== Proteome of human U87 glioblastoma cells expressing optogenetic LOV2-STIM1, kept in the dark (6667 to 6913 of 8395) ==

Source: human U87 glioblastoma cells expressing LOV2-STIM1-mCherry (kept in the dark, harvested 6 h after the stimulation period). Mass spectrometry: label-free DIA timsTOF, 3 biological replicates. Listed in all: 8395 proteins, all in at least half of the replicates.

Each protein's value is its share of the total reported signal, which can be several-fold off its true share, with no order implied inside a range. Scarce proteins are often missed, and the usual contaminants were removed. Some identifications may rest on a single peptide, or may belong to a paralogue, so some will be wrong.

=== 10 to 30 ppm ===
- ABITRAM, Protein Abitram
- ABRAXAS1, BRCA1-A complex subunit Abraxas 1
- ANKH, Mineralization regulator ANKH
- ANKRD11, Ankyrin repeat domain-containing protein 11
- ANKRD54, Ankyrin repeat domain-containing protein 54
- ARFGEF3, Brefeldin A-inhibited guanine nucleotide-exchange protein 3
- ARHGAP33, Rho GTPase-activating protein 33
- ASF1B, Histone chaperone ASF1B
- ASH1L, Histone-lysine N-methyltransferase ASH1L
- ATAT1, Alpha-tubulin N-acetyltransferase 1
- ATE1, Arginyl-tRNA--protein transferase 1
- BACH1, Transcription regulator protein BACH1
- BBS2, BBSome complex member BBS2
- BBS7, BBSome complex member BBS7
- BCHE, Cholinesterase
- BIRC5, Baculoviral IAP repeat-containing protein 5
- BLZF1, Golgin-45
- BMP1, Bone morphogenetic protein 1
- BTBD2, BTB/POZ domain-containing protein 2
- C4A, Complement C4-A
- C6orf120, UPF0669 protein C6orf120
- C6orf47, Uncharacterized protein C6orf47
- CASP2, Caspase-2
- CCDC149, Coiled-coil domain-containing protein 149
- CCDC186, Coiled-coil domain-containing protein 186
- CCDC85B, Coiled-coil domain-containing protein 85B
- CCHCR1, Coiled-coil alpha-helical rod protein 1
- CCNYL1, Cyclin-Y-like protein 1
- CDKN3, Cyclin-dependent kinase inhibitor 3
- CEMIP2, Cell surface hyaluronidase CEMIP2
- CEP152, Centrosomal protein of 152 kDa
- CHD6, Chromodomain-helicase-DNA-binding protein 6
- CHD7, Chromodomain-helicase-DNA-binding protein 7
- CINP, Cyclin-dependent kinase 2-interacting protein
- CKAP2, Cytoskeleton-associated protein 2
- CLN6, Ceroid-lipofuscinosis neuronal protein 6
- CLUAP1, Clusterin-associated protein 1
- CRADD, Death domain-containing protein CRADD
- CRTC3, CREB-regulated transcription coactivator 3
- CYB5D2, Neuferricin
- DCAF4, DDB1- and CUL4-associated factor 4
- DPAGT1, UDP-N-acetylglucosamine--dolichyl-phosphate N-acetylglucosaminephosphotransferase
- EIF1AY, Eukaryotic translation initiation factor 1A, Y-chromosomal
- FASTKD1, FAST kinase domain-containing protein 1, mitochondrial
- FCHO1, F-BAR domain only protein 1
- FMN1, Formin-1
- GBA3, Cytosolic beta-glucosidase
- GCNT1, Beta-1,3-galactosyl-O-glycosyl-glycoprotein beta-1,6-N-acetylglucosaminyltransferase
- GEMIN2, Gem-associated protein 2
- GJC1, Gap junction gamma-1 protein
- HAUS4, HAUS augmin-like complex subunit 4
- HDAC4, Histone deacetylase 4
- HERPUD1, Homocysteine-responsive endoplasmic reticulum-resident ubiquitin-like domain member 1 protein
- HLA-F, HLA class I histocompatibility antigen, alpha chain F
- HOMER1, Homer protein homolog 1
- IFT52, Intraflagellar transport protein 52 homolog
- IP6K1, Inositol hexakisphosphate kinase 1
- IQCJ-SCHIP1, IQCJ-SCHIP1 readthrough transcript protein
- ITGB1BP1, Integrin beta-1-binding protein 1
- JARID2, Protein Jumonji
- JUP, Junction plakoglobin
- KDR, Vascular endothelial growth factor receptor 2
- KIAA1143, Uncharacterized protein KIAA1143
- KXD1, KxDL motif-containing protein 1
- LACC1, Purine nucleoside phosphorylase LACC1
- LAT2, Linker for activation of T-cells family member 2
- LGMN, Legumain
- LGR4, Leucine-rich repeat-containing G-protein coupled receptor 4
- LIAT1, Protein LIAT1
- LIN9, Protein lin-9 homolog
- LMBRD1, Lysosomal cobalamin transport escort protein LMBD1
- LZTR1, Leucine-zipper-like transcriptional regulator 1
- MACROH2A2, Core histone macro-H2A.2
- MAD2L1BP, MAD2L1-binding protein
- MAN2C1, Alpha-mannosidase 2C1
- MAPDA, N6-Methyl-AMP deaminase
- MGRN1, E3 ubiquitin-protein ligase MGRN1
- MIGA2, Mitoguardin 2
- MLX, Max-like protein X
- MREG, Melanoregulin
- MT-ND5, NADH-ubiquinone oxidoreductase chain 5
- MYO10, Unconventional myosin-X
- MYSM1, Deubiquitinase MYSM1
- NAGS, N-acetylglutamate synthase, mitochondrial
- NBEA, Neurobeachin
- NCAPH2, Condensin-2 complex subunit H2
- NFAT5, Nuclear factor of activated T-cells 5
- NID2, Nidogen-2
- NOVA2, RNA-binding protein Nova-2
- PAK1, Serine/threonine-protein kinase PAK 1
- PAX6, Paired box protein Pax-6
- PCOLCE, Procollagen C-endopeptidase enhancer 1
- PEX16, Peroxisomal membrane protein PEX16
- PHF1, PHD finger protein 1
- PIGB, GPI alpha-1,2-mannosyltransferase 3
- PIK3CA, Phosphatidylinositol 4,5-bisphosphate 3-kinase catalytic subunit alpha isoform
- PM20D2, Xaa-Arg dipeptidase
- PNISR, Arginine/serine-rich protein PNISR
- POLR3C, DNA-directed RNA polymerase III subunit RPC3
- PPP4R4, Serine/threonine-protein phosphatase 4 regulatory subunit 4
- PPTC7, Protein phosphatase PTC7 homolog
- PRUNE2, Protein prune homolog 2
- PSME3IP1, PSME3-interacting protein
- PTCD2, Pentatricopeptide repeat-containing protein 2, mitochondrial
- RAB28, Ras-related protein Rab-28
- RAD51B, DNA repair protein RAD51 homolog 2
- RBX1, E3 ubiquitin-protein ligase RBX1
- RCAN1, Calcipressin-1
- RECQL4, ATP-dependent DNA helicase Q4
- REEP3, Receptor expression-enhancing protein 3
- RFTN1, Raftlin
- SGCB, Beta-sarcoglycan
- SGCD, Delta-sarcoglycan
- SH3BP5L, SH3 domain-binding protein 5-like
- SIRT1, NAD-dependent protein deacetylase sirtuin-1
- SKIC2, Superkiller complex protein 2
- SKP2, S-phase kinase-associated protein 2
- SLC25A35, Solute carrier family 25 member 35
- SLC31A1, High affinity copper uptake protein 1
- SLC49A4, Solute carrier family 49 member 4
- SLC7A6OS, Probable RNA polymerase II nuclear localization protein SLC7A6OS
- SLF2, SMC5-SMC6 complex localization factor protein 2
- SLU7, Pre-mRNA-splicing factor SLU7
- SNAP25, Synaptosomal-associated protein 25
- SNX19, Sorting nexin-19
- SOD3, Extracellular superoxide dismutase [Cu-Zn]
- SOS1, Son of sevenless homolog 1
- SP1, Transcription factor Sp1
- SP3, Transcription factor Sp3
- SPOP, Speckle-type POZ protein
- SRD5A3, Polyprenal reductase
- STARD3, StAR-related lipid transfer protein 3
- STK16, Serine/threonine-protein kinase 16
- TENT2, Poly(A) RNA polymerase GLD2
- TFAP4, Transcription factor AP-4
- THAP12, 52 kDa repressor of the inhibitor of the protein kinase
- TLE5, TLE family member 5
- TMEM161A, Transmembrane protein 161A
- TMEM177, Transmembrane protein 177
- TNFAIP2, Tumor necrosis factor alpha-induced protein 2
- TNFAIP8L1, Tumor necrosis factor alpha-induced protein 8-like protein 1
- TRAF3IP2, E3 ubiquitin ligase TRAF3IP2
- TRAPPC13, Trafficking protein particle complex subunit 13
- VPS54, Vacuolar protein sorting-associated protein 54
- WDR25, WD repeat-containing protein 25
- XPO4, Exportin-4
- ZCCHC17, Zinc finger CCHC domain-containing protein 17
- ZDHHC20, Palmitoyltransferase ZDHHC20
- ZNF462, Zinc finger protein 462

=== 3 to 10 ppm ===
- AKT3, RAC-gamma serine/threonine-protein kinase
- ALDH4A1, Delta-1-pyrroline-5-carboxylate dehydrogenase, mitochondrial
- ANKRD44, Serine/threonine-protein phosphatase 6 regulatory ankyrin repeat subunit B
- ARHGAP39, Rho GTPase-activating protein 39
- ATAD5, ATPase family AAA domain-containing protein 5
- B4GALT6, Beta-1,4-galactosyltransferase 6
- BORCS7, BLOC-1-related complex subunit 7
- BRF1, Transcription factor IIIB 90 kDa subunit
- C2orf69, Mitochondrial protein C2orf69
- C9orf72, Guanine nucleotide exchange factor C9orf72
- CCDC80, Coiled-coil domain-containing protein 80
- CCNL2, Cyclin-L2
- CENPL, Centromere protein L
- CHMP4C, Charged multivesicular body protein 4c
- CIZ1, Cip1-interacting zinc finger protein
- CLK2, Dual specificity protein kinase CLK2
- CMBL, Carboxymethylenebutenolidase homolog
- CNNM3, Metal transporter CNNM3
- CPEB1, Cytoplasmic polyadenylation element-binding protein 1
- CST3, Cystatin-C
- CUEDC1, CUE domain-containing protein 1
- CYTH3, Cytohesin-3
- DEFA1, Neutrophil defensin 1
- DENND4B, DENN domain-containing protein 4B
- DNA2, DNA replication ATP-dependent helicase/nuclease DNA2
- EDEM2, ER degradation-enhancing alpha-mannosidase-like protein 2
- ETV6, Transcription factor ETV6
- FERRY3, Ferry endosomal RAB5 effector complex subunit 3
- FMC1, Protein FMC1 homolog
- FOSB, Protein FosB
- FZR1, Fizzy-related protein homolog
- GATA6, Transcription factor GATA-6
- GRK5, G protein-coupled receptor kinase 5
- GULP1, PTB domain-containing engulfment adapter protein 1
- HCFC2, Host cell factor 2
- HDDC3, Guanosine-3',5'-bis(diphosphate) 3'-pyrophosphohydrolase MESH1
- HPSE, Heparanase
- IGF1R, Insulin-like growth factor 1 receptor
- IL10RB, Interleukin-10 receptor subunit beta
- INPP5E, Phosphatidylinositol polyphosphate 5-phosphatase type IV
- INSR, Insulin receptor
- ITFG1, T-cell immunomodulatory protein
- KBTBD7, Kelch repeat and BTB domain-containing protein 7
- KIF1C, Kinesin-like protein KIF1C
- LAT, Linker for activation of T-cells family member 1
- LENG1, Leukocyte receptor cluster member 1
- LIX1L, LIX1-like protein
- MECOM, Histone-lysine N-methyltransferase MECOM
- MICA, MHC class I polypeptide-related sequence A
- MKNK1, MAP kinase-interacting serine/threonine-protein kinase 1
- MSMO1, Methylsterol monooxygenase 1
- MTMR3, Phosphatidylinositol-3,5-bisphosphate 3-phosphatase MTMR3
- MTSS1, Protein MTSS 1
- MUL1, Mitochondrial ubiquitin ligase activator of NFKB 1
- NAA80, N-alpha-acetyltransferase 80
- NXF3, Nuclear RNA export factor 3
- PAPPA, Pappalysin-1
- PBX2, Pre-B-cell leukemia transcription factor 2
- PGAM2, Phosphoglycerate mutase 2
- PHKG2, Phosphorylase b kinase gamma catalytic chain, liver/testis isoform
- PLEKHN1, Pleckstrin homology domain-containing family N member 1
- PPP1R12B, Protein phosphatase 1 regulatory subunit 12B
- PPP6R2, Serine/threonine-protein phosphatase 6 regulatory subunit 2
- PRUNE1, Exopolyphosphatase PRUNE1
- PTN, Pleiotrophin
- PTTG1, Securin
- R3HDM2, R3H domain-containing protein 2
- RAB3IL1, Guanine nucleotide exchange factor for Rab-3A
- RBM18, Probable RNA-binding protein 18
- RDH10, Retinol dehydrogenase 10
- RENBP, N-acylglucosamine 2-epimerase
- RPP21, Ribonuclease P protein subunit p21
- SARDH, Sarcosine dehydrogenase, mitochondrial
- SCD5, Stearoyl-CoA desaturase 5
- SETX, Probable helicase senataxin
- SGO2, Shugoshin 2
- SLC25A18, Mitochondrial glutamate carrier 2
- SLC26A6, Solute carrier family 26 member 6
- SLC29A3, Equilibrative nucleoside transporter 3
- SLC35C2, Solute carrier family 35 member C2
- SMAGP, Small cell adhesion glycoprotein
- SPEG, Striated muscle preferentially expressed protein kinase
- SS18, Protein SSXT
- STAMBPL1, AMSH-like protease
- STK11, Serine/threonine-protein kinase STK11
- SUV39H1, Histone-lysine N-methyltransferase SUV39H1
- SYTL4, Synaptotagmin-like protein 4
- TMCO3, Transmembrane and coiled-coil domain-containing protein 3
- TMEM67, Meckelin
- TNFAIP8, Tumor necrosis factor alpha-induced protein 8
- TRAF3, TNF receptor-associated factor 3
- TRNAU1AP, tRNA selenocysteine 1-associated protein 1
- TYW5, tRNA wybutosine-synthesizing protein 5
- UQCC3, Ubiquinol-cytochrome-c reductase complex assembly factor 3
- WHAMM, WASP homolog-associated protein with actin, membranes and microtubules
- ZMAT2, Zinc finger matrin-type protein 2
- ZNF646, Zinc finger protein 646
- ZNF706, Zinc finger protein 706